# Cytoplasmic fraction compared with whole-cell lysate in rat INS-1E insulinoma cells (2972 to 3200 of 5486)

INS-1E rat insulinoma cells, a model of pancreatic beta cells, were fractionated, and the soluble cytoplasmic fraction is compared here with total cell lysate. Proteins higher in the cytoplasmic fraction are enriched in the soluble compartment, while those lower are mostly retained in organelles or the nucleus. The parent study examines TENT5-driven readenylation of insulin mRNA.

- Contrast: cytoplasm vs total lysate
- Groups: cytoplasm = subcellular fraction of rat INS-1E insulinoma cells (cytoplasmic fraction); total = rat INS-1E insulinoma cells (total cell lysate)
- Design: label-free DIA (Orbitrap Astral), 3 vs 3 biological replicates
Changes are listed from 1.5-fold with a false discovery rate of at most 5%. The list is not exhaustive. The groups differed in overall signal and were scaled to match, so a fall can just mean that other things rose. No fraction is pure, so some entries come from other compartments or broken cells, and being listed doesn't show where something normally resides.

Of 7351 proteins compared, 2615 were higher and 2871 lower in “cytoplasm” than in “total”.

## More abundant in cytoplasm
- Ublcp1, Ubiquitin-like domain-containing CTD phosphatase 1 [2x, 3/3 agree]
- Alkbh8, tRNA (carboxymethyluridine(34)-5-O)-methyltransferase [2x, 3/3 agree]
- Chka, Choline kinase alpha [2x, 3/3 agree]
- Akr1c3l1, Aldo-keto reductase family 1 member C3-like 1 [2x, 3/3 agree]
- Sesn1, Sestrin 1 [2x, 3/3 agree]
- Tsn, Translin [2x, 3/3 agree]
- Arhgef1, Rho guanine nucleotide exchange factor 1 [2x, 3/3 agree]
- Mea1, Male-enhanced antigen 1 [2x, 3/3 agree]
- Naxe, NAD(P)H-hydrate epimerase [2x, 3/3 agree]
- Stat1, Signal transducer and activator of transcription [2x, 3/3 agree]
- Shc3, SHC adaptor protein 3 [2x, 3/3 agree]
- Qars1, Glutamine--tRNA ligase [2x, 3/3 agree]
- Nudt15, Nudix hydrolase 15 [2x, 3/3 agree]
- Kctd14, Potassium channel tetramerization domain containing 14 [2x, 3/3 agree]
- Trmt44, tRNA (uracil-O(2)-)-methyltransferase [2x, 3/3 agree]
- Zup1, Zinc finger-containing ubiquitin peptidase 1 [2x, 3/3 agree]
- Ppcs, Phosphopantothenate--cysteine ligase [2x, 3/3 agree]
- Sac3d1, SAC3 domain containing 1 [2x, 3/3 agree]
- Zfyve19, Zinc finger FYVE-type containing 19 [2x, 3/3 agree]
- Maged1, Melanoma-associated antigen D1 [2x, 3/3 agree]
- Nae1, NEDD8-activating enzyme E1 regulatory subunit [2x, 3/3 agree]
- Fam13b, Protein FAM13B [2x, 3/3 agree]
- Fn3k, protein-ribulosamine 3-kinase [2x, 3/3 agree]
- Chm, Rab proteins geranylgeranyltransferase component A [2x, 3/3 agree]
- Chn3, Chimaerin [2x, 3/3 agree]
- Prmt5, Protein arginine N-methyltransferase 5 [2x, 3/3 agree]
- Ecpas, Ecm29 proteasome adaptor and scaffold [2x, 3/3 agree]
- Hexd, Hexosaminidase D [2x, 3/3 agree]
- Tnfaip3, Tumor necrosis factor alpha-induced protein 3 [2x, 3/3 agree]
- Eno1, Alpha-enolase [2x, 3/3 agree]
- Trim21, E3 ubiquitin-protein ligase TRIM21 [2x, 3/3 agree]
- Naa50, N-alpha-acetyltransferase 50 [2x, 3/3 agree]
- Padi2, Protein-arginine deiminase type-2 [2x, 3/3 agree]
- Lypla2, Acyl-protein thioesterase 2 [2x, 3/3 agree]
- Crlf3, Cytokine receptor-like factor 3 [2x, 3/3 agree]
- Scly, Selenocysteine lyase [2x, 3/3 agree]
- Lztfl1, Leucine zipper transcription factor-like protein 1 [2x, 3/3 agree]
- Ubqln4, Ubiquilin-4 [2x, 3/3 agree]
- Arhgap1, Rho GTPase activating protein 1 [2x, 3/3 agree]
- Psma1, Proteasome subunit alpha type-1 [2x, 3/3 agree]
- Bpnt1, 3'(2'),5'-bisphosphate nucleotidase 1 [2x, 3/3 agree]
- Dph5, diphthine methyl ester synthase [2x, 3/3 agree]
- Pnma2, PNMA family member 2 [2x, 3/3 agree]
- Snx18, Sorting nexin [2x, 3/3 agree]
- Lyst, Lysosomal trafficking regulator [2x, 3/3 agree]
- Niban2, Protein Niban 2 [2x, 3/3 agree]
- Pcnp, PEST proteolytic signal-containing nuclear protein [2x, 3/3 agree]
- Nfkbia, NF-kappa-B inhibitor alpha [2x, 3/3 agree]
- Shq1, Protein SHQ1 homolog [2x, 3/3 agree]
- Als2, Alsin [2x, 3/3 agree]
- Papss1, Bifunctional 3'-phosphoadenosine 5'-phosphosulfate synthase 1 [2x, 3/3 agree]
- Cryzl1, Crystallin zeta like 1 [2x, 3/3 agree]
- AC139642.2, Coiled-coil domain-containing protein 72 [2x, 3/3 agree]
- H2az1, Histone H2A.Z [2x, 3/3 agree]
- Pip4k2c, Phosphatidylinositol 5-phosphate 4-kinase type-2 gamma [2x, 3/3 agree]
- Nlrp1a, NACHT, LRR and PYD domains-containing protein 1a allele 1 [2x, 3/3 agree]
- Ptges3l, Prostaglandin E synthase 3 like [2x, 3/3 agree]
- Polr2m, DNA-directed RNA polymerase II subunit GRINL1A [2x, 3/3 agree]
- Aldh9a1, 4-trimethylaminobutyraldehyde dehydrogenase [2x, 3/3 agree]
- Amn1, Protein AMN1 homolog [2x, 3/3 agree]
- Kif13a, Kinesin family member 13A [2x, 3/3 agree]
- Trim9, Tripartite motif-containing 9 [2x, 3/3 agree]
- Nsmaf, Neutral sphingomyelinase activation associated factor [2x, 3/3 agree]
- Ptgr1, Prostaglandin reductase 1 [2x, 3/3 agree]
- Heatr5a, HEAT repeat containing 5A [2x, 3/3 agree]
- Card9, Caspase recruitment domain-containing protein 9 [2x, 3/3 agree]
- Gmpr, GMP reductase [2x, 3/3 agree]
- Ube2q2l, Ubiquitin-conjugating enzyme E2Q family member 2-like [2x, 3/3 agree]
- Sh3gl1, Endophilin-A2 [2x, 3/3 agree]
- Mob2, MOB kinase activator 2 [2x, 3/3 agree]
- Dusp23, Dual specificity protein phosphatase 23 [2x, 3/3 agree]
- Pbld, Phenazine biosynthesis-like domain-containing protein [2x, 3/3 agree]
- Myd88, Myeloid differentiation primary response protein MyD88 [2x, 3/3 agree]
- Anxa11, Annexin [2x, 3/3 agree]
- Faim, Fas apoptotic inhibitory molecule 1 [2x, 3/3 agree]
- Tab2, TGF-beta-activated kinase 1 and MAP3K7-binding protein 2 [2x, 3/3 agree]
- Camkk1, Calcium/calmodulin-dependent protein kinase kinase 1 [2x, 3/3 agree]
- Ap3b2, AP-3 complex subunit beta [2x, 3/3 agree]
- Anks6, Ankyrin repeat and SAM domain-containing protein 6 [2x, 3/3 agree]
- Appl1, Adaptor protein, phosphotyrosine interacting with PH domain and leucine zipper 1 [2x, 3/3 agree]
- Ttll12, Tubulin tyrosine ligase like 12 [2x, 3/3 agree]
- Cops3, COP9 signalosome complex subunit 3 [2x, 3/3 agree]
- Usp25, Ubiquitin carboxyl-terminal hydrolase 25 [2x, 3/3 agree]
- Echdc1, Ethylmalonyl-CoA decarboxylase [2x, 3/3 agree]
- Tk1, Thymidine kinase [2x, 3/3 agree]
- Tgm2, Protein-glutamine gamma-glutamyltransferase 2 [2x, 3/3 agree]
- Gstt2, Glutathione S-transferase theta-2 [2x, 3/3 agree]
- Capn7, Calpain-7 [2x, 3/3 agree]
- Ankrd9, Ankyrin repeat domain-containing protein 9 [2x, 3/3 agree]
- Rassf2, Ras association domain-containing protein 2 [2x, 3/3 agree]
- Pole4, DNA polymerase epsilon 4, accessory subunit [2x, 3/3 agree]
- Ankrd28, Ankyrin repeat domain 28 [2x, 3/3 agree]
- Cdc37, Hsp90 co-chaperone Cdc37 [2x, 3/3 agree]
- Snx12, Sorting nexin 12 [2x, 3/3 agree]
- Umps, Uridine 5'-monophosphate synthase [2x, 3/3 agree]
- Klhl32, Kelch-like family member 32 [2x, 3/3 agree]
- Tns3, Tensin 3 [2x, 3/3 agree]
- Anp32e, Acidic leucine-rich nuclear phosphoprotein 32 family member E [2x, 3/3 agree]
- Plcg1, 1-phosphatidylinositol 4,5-bisphosphate phosphodiesterase gamma [2x, 3/3 agree]
- Dennd3, DENN domain containing 3 [2x, 3/3 agree]
- Xpo7, Exportin 7 [2x, 3/3 agree]
- Oscp1, Protein OSCP1 [2x, 3/3 agree]
- Iqgap3, IQ motif containing GTPase activating protein 3 [2x, 3/3 agree]
- Hmgb2, High mobility group protein B2 [2x, 3/3 agree]
- Pak2, Serine/threonine-protein kinase PAK 2 [2x, 3/3 agree]
- Ankrd49, Ankrd49 protein [2x, 3/3 agree]
- Synrg, Synergin gamma [2x, 3/3 agree]
- Arfip1, Arfaptin-1 [2x, 3/3 agree]
- Fbxl15, F-box/LRR-repeat protein 15 [2x, 3/3 agree]
- Dpp8, dipeptidyl-peptidase IV [2x, 3/3 agree]
- Psma4, Proteasome subunit alpha type-4 [2x, 3/3 agree]
- Ube2s, Ubiquitin-conjugating enzyme E2 S [2x, 3/3 agree]
- RGD1311745, Similar to RIKEN cDNA 1110059G10 [2x, 3/3 agree]
- Ndrg3, Protein NDRG3-like [2x, 3/3 agree]
- Vps37a, Vacuolar protein sorting-associated protein 37A [2x, 3/3 agree]

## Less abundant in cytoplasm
- Rbm17, Splicing factor 45 [4.7x, 3/3 agree]
- Hnrnpab, Heterogeneous nuclear ribonucleoprotein A/B [4.7x, 3/3 agree]
- Stxbp3, Syntaxin binding protein 3 [4.7x, 3/3 agree]
- Paxip1, PAX-interacting protein 1 [4.7x, 3/3 agree]
- Rcc1, Regulator of chromosome condensation 1 [4.6x, 3/3 agree]
- Gorasp2, Golgi reassembly stacking protein 2 [4.6x, 3/3 agree]
- Nefl, Neurofilament light polypeptide [4.6x, 3/3 agree]
- Capn5, Calpain-5 [4.6x, 2/2 agree]
- Ccdc93, Coiled-coil domain-containing protein 93 [4.6x, 3/3 agree]
- Setd1a, [histone H3]-lysine(4) N-methyltransferase [4.6x, 3/3 agree]
- Ncaph2, Condensin-2 complex subunit H2 [4.6x, 3/3 agree]
- Hdhd3, Haloacid dehalogenase-like hydrolase domain-containing protein 3 [4.6x, 3/3 agree]
- Hells, Proliferation-associated SNF2-like protein [4.6x, 3/3 agree]
- Meaf6, Chromatin modification-related protein MEAF6 [4.6x, 3/3 agree]
- Taf15, TATA-box binding protein associated factor 15 [4.6x, 3/3 agree]
- Kif2a, Kinesin-like protein [4.6x, 3/3 agree]
- Kidins220, Kinase D-interacting substrate of 220 kDa [4.6x, 2/2 agree]
- Stxbp1, Syntaxin-binding protein 1 [4.6x, 3/3 agree]
- Wdr20, WD repeat domain 20 [4.5x, 3/3 agree]
- Prpf3, U4/U6 small nuclear ribonucleoprotein Prp3 [4.5x, 3/3 agree]
- Rspry1, Ring finger and SPRY domain containing 1 [4.5x, 3/3 agree]
- Sf3b5, Splicing factor 3B subunit 5 [4.5x, 3/3 agree]
- Akap8l, A-kinase anchoring protein 8 like [4.5x, 3/3 agree]
- Sort1, Sortilin [4.5x, 3/3 agree]
- Med31, Mediator of RNA polymerase II transcription subunit 31 [4.5x, 2/2 agree]
- Rsbn1, Round spermatid basic protein 1 [4.5x, 3/3 agree]
- Serpini1, Neuroserpin [4.5x, 3/3 agree]
- Ehmt2, Euchromatic histone lysine methyltransferase 2 [4.5x, 3/3 agree]
- Zfp592, Zinc finger protein 592 [4.5x, 2/2 agree]
- Nfrkb, Nuclear factor related to kappa-B-binding protein [4.5x, 3/3 agree]
- Morf4l1, Mortality factor 4-like protein 1 [4.5x, 3/3 agree]
- Thy1, Thy-1 membrane glycoprotein [4.5x, 3/3 agree]
- Scarf2, Scavenger receptor class F, member 2 [4.5x, 3/3 agree]
- Ddx51, ATP-dependent RNA helicase [4.5x, 3/3 agree]
- Znf148, Zinc finger protein 148 [4.5x, 3/3 agree]
- Ppil4, Peptidyl-prolyl cis-trans isomerase [4.5x, 3/3 agree]
- Lrrc8a, Volume-regulated anion channel subunit LRRC8A [4.5x, 2/2 agree]
- Kat2a, Histone acetyltransferase [4.5x, 2/2 agree]
- Bod1l1, Biorientation of chromosomes in cell division 1-like 1 [4.5x, 3/3 agree]
- Rab2b, RAB2B, member RAS oncogene family [4.5x, 3/3 agree]
- Srp54, Signal recognition particle subunit SRP54 [4.5x, 3/3 agree]
- Oxnad1, Oxidoreductase NAD-binding domain-containing protein 1 [4.4x, 3/3 agree]
- Rsf1, Remodeling and spacing factor 1 [4.4x, 3/3 agree]
- Svil, Supervillin [4.4x, 3/3 agree]
- Fam169a, Family with sequence similarity 169, member A [4.4x, 3/3 agree]
- Syne2, Nesprin-2 [4.4x, 3/3 agree]
- Tvp23b, Golgi apparatus membrane protein TVP23 homolog [4.4x, 3/3 agree]
- Clcn3, Chloride channel protein [4.4x, 3/3 agree]
- Suds3, SDS3 homolog, SIN3A corepressor complex component [4.4x, 3/3 agree]
- Fkbp15, peptidylprolyl isomerase [4.4x, 3/3 agree]
- Srp19, Signal recognition particle 19 kDa protein [4.4x, 3/3 agree]
- C5h1orf174, Similar to human chromosome 1 open reading frame 174 [4.4x, 3/3 agree]
- Hdlbp, Vigilin [4.4x, 3/3 agree]
- Sf3a3, Splicing factor 3a, subunit 3 [4.4x, 3/3 agree]
- Zfp120, Zinc finger protein 120 [4.4x, 3/3 agree]
- Htatip2, Protein HTATIP2 [4.4x, 3/3 agree]
- Banp, Protein BANP [4.4x, 3/3 agree]
- Nr2c1, Nuclear receptor subfamily 2 group C member 1 [4.4x, 3/3 agree]
- Lamtor4, Ragulator complex protein LAMTOR4 [4.4x, 3/3 agree]
- Slc6a17, Sodium-dependent neutral amino acid transporter SLC6A17 [4.3x, 3/3 agree]
- Dennd11, DENN domain-containing protein 11 [4.3x, 3/3 agree]
- Zbtb45, Zinc finger and BTB domain containing 45 [4.3x, 2/2 agree]
- Ccar2, Cell cycle and apoptosis regulator 2 [4.3x, 3/3 agree]
- Rab1b, small monomeric GTPase [4.3x, 3/3 agree]
- Yeats4, YEATS domain-containing protein 4 [4.3x, 3/3 agree]
- Zc3h10, Zinc finger CCCH type containing 10 [4.3x, 2/2 agree]
- A3galt2, Alpha-1,3-galactosyltransferase 2 [4.3x, 2/2 agree]
- Fcho1, FCH and mu domain containing endocytic adaptor 1 [4.3x, 3/3 agree]
- Chd1, Chromodomain helicase DNA binding protein 1 [4.3x, 3/3 agree]
- Numbl, Numb-like protein [4.3x, 3/3 agree]
- Pias1, Protein inhibitor of activated STAT, 1 [4.3x, 3/3 agree]
- Atm, Serine-protein kinase ATM [4.3x, 3/3 agree]
- Rcor1, REST corepressor 1 [4.3x, 3/3 agree]
- Tgoln2, Trans-golgi network protein 2 [4.3x, 3/3 agree]
- Vamp4, Vesicle-associated membrane protein 4 [4.3x, 3/3 agree]
- Ezh2, Histone-lysine N-methyltransferase EZH2 [4.3x, 3/3 agree]
- Farp2, FERM, ARHGEF and pleckstrin domain-containing protein 2 [4.3x, 3/3 agree]
- Mdn1, Midasin [4.3x, 3/3 agree]
- Zc3h4, Zinc finger CCCH-type containing 4 [4.3x, 3/3 agree]
- Adam22, ADAM metallopeptidase domain 22 [4.3x, 2/2 agree]
- Reep1, Receptor expression-enhancing protein [4.3x, 3/3 agree]
- Mavs, Mitochondrial antiviral-signaling protein [4.3x, 3/3 agree]
- Cpa2, Carboxypeptidase A4 [4.3x, 2/2 agree]
- Ptgfrn, Prostaglandin F2 receptor negative regulator [4.2x, 3/3 agree]
- Ss18l1, Calcium-responsive transcription coactivator [4.2x, 3/3 agree]
- Arid4b, AT-rich interaction domain 4B [4.2x, 3/3 agree]
- Plppr4, Phospholipid phosphatase related 4 [4.2x, 3/3 agree]
- Sf3b6, Splicing factor 3B subunit 6 [4.2x, 3/3 agree]
- Tmem168, Transmembrane protein 168 [4.2x, 3/3 agree]
- Nr2c2, Nuclear receptor subfamily 2, group C, member 2 [4.2x, 3/3 agree]
- Kdm1a, Lysine-specific histone demethylase 1A [4.2x, 3/3 agree]
- Afm, Afamin [4.2x, 3/3 agree]
- M6pr, Cation-dependent mannose-6-phosphate receptor [4.2x, 3/3 agree]
- Gfer, FAD-linked sulfhydryl oxidase ALR [4.2x, 3/3 agree]
- Psap, Prosaposin [4.2x, 3/3 agree]
- Nudt7, Nudix hydrolase 7 [4.2x, 3/3 agree]
- Men1, Menin [4.2x, 3/3 agree]
- Rapgef5, Rap guanine nucleotide exchange factor 5 [4.2x, 3/3 agree]
- Mylk, Myosin light chain kinase, smooth muscle [4.2x, 3/3 agree]
- Lamtor2, Late endosomal/lysosomal adaptor, MAPK and MTOR activator 2 [4.2x, 3/3 agree]
- Atp9b, Probable phospholipid-transporting ATPase IIB [4.2x, 3/3 agree]
- Kansl3, KAT8 regulatory NSL complex subunit 3 [4.2x, 3/3 agree]
- Zbtb10, Zinc finger and BTB domain containing 10 [4.2x, 3/3 agree]
- Mmp15, Matrix metallopeptidase 15 [4.2x, 2/2 agree]
- Mbd6, Methyl-CpG binding domain protein 6 [4.2x, 2/2 agree]
- Zscan21, Zinc finger and SCAN domain containing 21 [4.2x, 3/3 agree]
- Dach1, Dachshund family transcription factor 1 [4.2x, 3/3 agree]
- Cacfd1, Calcium channel flower homolog [4.2x, 2/2 agree]
- Tpx2, TPX2, microtubule nucleation factor [4.1x, 3/3 agree]
- Mcoln1, Mucolipin TRP cation channel 1 [4.1x, 2/2 agree]
- Bmp1, Metalloendopeptidase [4.1x, 3/3 agree]
- Ppp1r10, Serine/threonine-protein phosphatase 1 regulatory subunit 10 [4.1x, 2/2 agree]
- Jade3, Jade family PHD finger 3 [4.1x, 3/3 agree]
- Nrde2, NRDE-2, necessary for RNA interference, domain containing [4.1x, 3/3 agree]